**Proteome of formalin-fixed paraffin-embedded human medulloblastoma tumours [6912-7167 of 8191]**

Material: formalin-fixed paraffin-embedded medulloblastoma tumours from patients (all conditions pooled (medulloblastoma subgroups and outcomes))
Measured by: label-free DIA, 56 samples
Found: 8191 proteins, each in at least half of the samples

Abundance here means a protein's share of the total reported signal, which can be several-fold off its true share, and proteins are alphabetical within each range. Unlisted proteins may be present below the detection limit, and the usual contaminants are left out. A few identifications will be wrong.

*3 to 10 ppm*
Protein ABHD14A (ABHD14A); Acyl-CoA-binding domain-containing protein 7 (ACBD7); Peroxisomal acyl-coenzyme A oxidase 2 (ACOX2); Adenylate cyclase type 1 (ADCY1); Adenylate cyclase type 8 (ADCY8); Adhesion G protein-coupled receptor B3 (ADGRB3); Protein argonaute-4 (AGO4); Aldehyde dehydrogenase family 3 member B1 (ALDH3B1); UDP-N-acetylglucosamine transferase subunit ALG13 (ALG13); Protein AMN1 homolog (AMN1); Angiomotin-like protein 2 (AMOTL2); Ankyrin repeat domain-containing protein 49 (ANKRD49); Anthrax toxin receptor 2 (ANTXR2); AP-1 complex-associated regulatory protein (AP1AR); AP-4 complex subunit epsilon-1 (AP4E1); Apolipoprotein M (APOM); MICOS complex subunit MIC27 (APOOL); Rho GTPase-activating protein 26 (ARHGAP26).
AT-rich interactive domain-containing protein 4B (ARID4B); Arylsulfatase K (ARSK); ASNSD1 upstream open reading frame protein (ASDURF); N-acetyl-beta-glucosaminyl-glycoprotein 4-beta-N-acetylgalactosaminyltransferase 1 (B4GALNT4); B9 domain-containing protein 1 (B9D1); Protein BANP (BANP); Ubiquitin carboxyl-terminal hydrolase BAP1 (BAP1); Gamma-butyrobetaine dioxygenase (BBOX1); HMG box transcription factor BBX (BBX); Cholinesterase (BCHE); B-cell lymphoma/leukemia 10 (BCL10); Bcl-2-like protein 11 (BCL2L11); Protein bicaudal D homolog 1 (BICD1); BRD4-interacting chromatin-remodeling complex-associated protein-like (BICRAL); Bridge-like lipid transfer protein family member 3B (BLTP3B); BMP-2-inducible protein kinase (BMP2K); Uncharacterized protein C14orf93 (C14orf93); Mitochondrial protein C2orf69 (C2orf69).
Uncharacterized protein C6orf47 (C6orf47); UPF0415 protein C7orf25 (C7orf25); Calmodulin-lysine N-methyltransferase (CAMKMT); Caspase recruitment domain-containing protein 8 (CARD8); Translation initiation factor eIF2 assembly protein (CDC123); Cyclin-dependent kinase 16 (CDK16); CDK5 regulatory subunit-associated protein 2 (CDK5RAP2); CDKN2AIP N-terminal-like protein (CDKN2AIPNL); Centrosomal protein of 78 kDa (CEP78); Putative inactive carboxylesterase 4 (CES1P1); Cocaine esterase (CES2); Cilia- and flagella-associated protein 298 (CFAP298); Cilia- and flagella-associated protein 97 (CFAP97); Glutathione-specific gamma-glutamylcyclotransferase 2 (CHAC2); Carbohydrate sulfotransferase 10 (CHST10); Cyclin-dependent kinases regulatory subunit 1 (CKS1B); C-Maf-inducing protein (CMIP); Collagen alpha-1(VII) chain (COL7A1).
Cytochrome c oxidase subunit 6A1, mitochondrial (COX6A1); CWF19-like protein 2 (CWF19L2); Cytochrome P450 4X1 (CYP4X1); Cytohesin-1 (CYTH1); Dapper homolog 3 (DACT3); DALR anticodon-binding domain-containing protein 3 (DALRD3); Sphingolipid delta(4)-desaturase DES1 (DEGS1); DENN domain-containing protein 5A (DENND5A); DET1 homolog (DET1); Disks large-associated protein 5 (DLGAP5); DnaJ homolog subfamily B member 12 (DNAJB12); Zinc finger protein DPF3 (DPF3); Eukaryotic elongation factor 2 kinase (EEF2K); RNA polymerase II elongation factor ELL (ELL); Elongator complex protein 6 (ELP6); Endoplasmic reticulum aminopeptidase 2 (ERAP2); Protein FAM222B (FAM222B); Protein FAM76B (FAM76B).
Protocadherin Fat 4 (FAT4); Fructose-1,6-bisphosphatase 1 (FBP1); Forkhead box protein J2 (FOXJ2); FERM domain-containing protein 5 (FRMD5); Fibroblast growth factor receptor substrate 2 (FRS2); FYVE and coiled-coil domain-containing protein 1 (FYCO1); Guanylate-binding protein 2 (GBP2); Glycerophosphodiester phosphodiesterase domain-containing protein 5 (GDPD5); Gem-associated protein 8 (GEMIN8); Gap junction alpha-1 protein (GJA1); Glia maturation factor gamma (GMFG); N-acetylglucosamine-1-phosphotransferase subunit gamma (GNPTG); Protein GPR107 (GPR107); G-protein coupled receptor-associated sorting protein 1 (GPRASP1); Glutamate receptor 4 (GRIA4); General transcription factor IIH subunit 3 (GTF2H3); HAUS augmin-like complex subunit 2 (HAUS2); HEAT repeat-containing protein 5A (HEATR5A).
HLA class II histocompatibility antigen, DQ beta 1 chain (HLA-DQB1); 3-hydroxy-3-methylglutaryl-coenzyme A reductase (HMGCR); Haptoglobin-related protein (HPR); Interferon-induced 35 kDa protein (IFI35); Intraflagellar transport protein 22 homolog (IFT22); Immunoglobulin heavy constant gamma 4 (IGHG4); Immunoglobulin lambda constant 7 (IGLC7); Interleukin-18 (IL18); Integrin alpha-9 (ITGA9); Inter-alpha-trypsin inhibitor heavy chain H3 (ITIH3); Integral membrane protein 2B (ITM2B); BTB/POZ domain-containing protein KCTD3 (KCTD3); Protein KHNYN (KHNYN); Sickle tail protein homolog (KIAA1217); UPF0606 protein KIAA1549L (KIAA1549L); Kinesin-like protein KIF13A (KIF13A); Kelch-like protein 29 (KLHL29); Kelch-like protein 36 (KLHL36).
Kelch-like protein 7 (KLHL7); Importin subunit alpha-6 (KPNA5); Lymphocyte cytosolic protein 2 (LCP2); G-protein coupled receptor-associated protein LMBRD2 (LMBRD2); Lysyl oxidase homolog 1 (LOXL1); Leucine-rich repeat and calponin homology domain-containing protein 4 (LRCH4); Leucine-rich repeat-containing protein 42 (LRRC42); Lymphocyte-specific protein 1 (LSP1); Endoplasmic reticulum mannosyl-oligosaccharide 1,2-alpha-mannosidase (MAN1B1); Ensconsin (MAP7); Mitogen-activated protein kinase 4 (MAPK4); Target of rapamycin complex 2 subunit MAPKAP1 (MAPKAP1); Methyl-CpG-binding domain protein 4 (MBD4); Muscleblind-like protein 2 (MBNL2); Mesoderm induction early response protein 3 (MIER3); MORF4 family-associated protein 1 (MRFAP1); rRNA methyltransferase 1, mitochondrial (MRM1); Large ribosomal subunit protein mL51 (MRPL51).
Mitochondrial ribosome-associated GTPase 2 (MTG2); 5-formyltetrahydrofolate cyclo-ligase (MTHFS); Unconventional myosin-IXa (MYO9A); N-alpha-acetyltransferase 38, NatC auxiliary subunit (NAA38); N-acylethanolamine-hydrolyzing acid amidase (NAAA); Nanos homolog 1 (NANOS1); Neutrophil cytosol factor 2 (NCF2); Neutrophil cytosol factor 4 (NCF4); Protein NipSnap homolog 3B (NIPSNAP3B); Neurogranin (NRGN); Neurexin-2 (NRXN2); Protein FAN (NSMAF); Nuclear speckle splicing regulatory protein 1 (NSRP1); tRNA (cytosine(72)-C(5))-methyltransferase NSUN6 (NSUN6); Neurexophilin-4 (NXPH4); Proton-activated chloride channel (PACC1); PAN2-PAN3 deadenylation complex subunit PAN3 (PAN3); Protocadherin-9 (PCDH9).
Pecanex-like protein 3 (PCNX3); Programmed cell death protein 7 (PDCD7); p53 and DNA damage-regulated protein 1 (PDRG1); E3 ubiquitin-protein ligase pellino homolog 2 (PELI2); E3 SUMO-protein ligase PIAS4 (PIAS4); Phosphatidylinositol 4-phosphate 3-kinase C2 domain-containing subunit beta (PIK3C2B); cAMP-dependent protein kinase inhibitor gamma (PKIG); 1-phosphatidylinositol 4,5-bisphosphate phosphodiesterase gamma-2 (PLCG2); PI-PLC X domain-containing protein 3 (PLCXD3); Phospholipid transfer protein (PLTP); Paraneoplastic antigen-like protein 8A (PNMA8A); POC1 centriolar protein homolog B (POC1B); DNA polymerase epsilon subunit 3 (POLE3); Putative beta-actin-like protein 3 (POTEKP); Protein phosphatase 1 regulatory subunit 35 (PPP1R35); Protein phosphatase 1 regulatory subunit 3E (PPP1R3E); Vitamin K-dependent protein C (PROC); PH and SEC7 domain-containing protein 2 (PSD2).
Presenilin-1 (PSEN1); Protein prenyltransferase alpha subunit repeat-containing protein 1 (PTAR1); 6-pyruvoyl tetrahydrobiopterin synthase (PTS); Pituitary tumor-transforming gene 1 protein-interacting protein (PTTG1IP); PX domain-containing protein 1 (PXDC1); 2-phosphoxylose phosphatase 1 (PXYLP1); Ras-related protein Rab-43 (RAB43); Receptor expression-enhancing protein 3 (REEP3); Regulatory factor X-associated protein (RFXAP); Regulator of G-protein signaling 10 (RGS10); Regulator of G-protein signaling 20 (RGS20); Regulating synaptic membrane exocytosis protein 2 (RIMS2); Ribonuclease H1 (RNASEH1); 2-5A-dependent ribonuclease (RNASEL); RING finger protein 11 (RNF11); E3 ubiquitin-protein ligase RNF114 (RNF114); Tyrosine-protein kinase transmembrane receptor ROR2 (ROR2); Pseudouridylate synthase RPUSD4, mitochondrial (RPUSD4).
Ribosomal RNA processing protein 36 homolog (RRP36); Reticulon-2 (RTN2); Histone deacetylase complex subunit SAP30 (SAP30); SAM and SH3 domain-containing protein 1 (SASH1); Secretagogin (SCGN); Sodium channel regulatory subunit beta-3 (SCN3B); Selenoprotein W (SELENOW); Semaphorin-6D (SEMA6D); Thyroxine-binding globulin (SERPINA7); SH3 domain-containing protein 19 (SH3D19); SH2 domain-containing adapter protein B (SHB); Shiftless antiviral inhibitor of ribosomal frameshifting protein (SHFL); Sodium bicarbonate cotransporter 3 (SLC4A7); Large neutral amino acids transporter small subunit 1 (SLC7A5); Sorting nexin-13 (SNX13); Sorting nexin-14 (SNX14); Son of sevenless homolog 2 (SOS2); Nuclear autoantigen Sp-100 (SP100).
Kinetochore protein Spc25 (SPC25); Protein sprouty homolog 4 (SPRY4); SLIT-ROBO Rho GTPase-activating protein 1 (SRGAP1); Suppression of tumorigenicity 18 protein (ST18); Starch-binding domain-containing protein 1 (STBD1); Stonin-2 (STON2); Syntaxin-binding protein 5-like (STXBP5L); 3'-5' RNA nuclease TATDN2 (TATDN2); TBC1 domain family member 25 (TBC1D25); Transcription elongation factor A protein 3 (TCEA3); Transcription factor AP-4 (TFAP4); Dimethyladenosine transferase 2, mitochondrial (TFB2M); Transcription factor Dp-1 (TFDP1); tRNA (32-2'-O)-methyltransferase regulator THADA (THADA); Thrombospondin-3 (THBS3); Mitochondrial import inner membrane translocase subunit Tim17-B (TIMM17B); Transmembrane protein 163 (TMEM163); Protein O-mannosyl-transferase TMEM260 (TMEM260).
Transmembrane protein 9B (TMEM9B); Mitochondrial import receptor subunit TOM5 homolog (TOMM5); tRNA-splicing endonuclease subunit Sen54 (TSEN54); Tetraspanin-7 (TSPAN7); Tetratricopeptide repeat protein 39C (TTC39C); Tubby-related protein 3 (TULP3); Terminal uridylyltransferase 7 (TUT7); Thioredoxin reductase 3 (TXNRD3); Ubiquitin-associated and SH3 domain-containing protein A (UBASH3A); Ubiquitin-protein ligase E3B (UBE3B); UBX domain-containing protein 2B (UBXN2B); BRCA1-A complex subunit RAP80 (UIMC1); Putative E3 ubiquitin-protein ligase UNKL (UNKL); Ubiquitin carboxyl-terminal hydrolase 28 (USP28); Ubiquitin carboxyl-terminal hydrolase 38 (USP38); V-type immunoglobulin domain-containing suppressor of T-cell activation (VSIR); Tryptophan--tRNA ligase, mitochondrial (WARS2); WD repeat-containing protein 25 (WDR25).
tRNA (guanine-N(7)-)-methyltransferase non-catalytic subunit WDR4 (WDR4); Wee1-like protein kinase (WEE1); Winged helix repair factor 1 (WHR1); DNA repair protein complementing XP-A cells (XPA); Probable splicing factor YJU2B (YJU2B); Zinc finger and BTB domain-containing protein 38 (ZBTB38); Zinc finger and BTB domain-containing protein 40 (ZBTB40); Protein archease (ZBTB8OS); Palmitoyltransferase ZDHHC20 (ZDHHC20); Palmitoyltransferase ZDHHC6 (ZDHHC6); Zinc finger protein 3 homolog (ZFP3); mRNA decay activator protein ZFP36L1 (ZFP36L1); Zinc finger protein 82 homolog (ZFP82); Zinc finger protein ZFPM2 (ZFPM2); Zinc finger protein 106 (ZNF106); Zinc finger protein 660 (ZNF660); Zinc finger protein 777 (ZNF777); Zinc finger protein 865 (ZNF865).
Zinc finger HIT domain-containing protein 3 (ZNHIT3); E3 ubiquitin-protein ligase ZNRF1 (ZNRF1); Zinc finger and SCAN domain-containing protein 26 (ZSCAN26); Zinc finger protein ZXDC (ZXDC).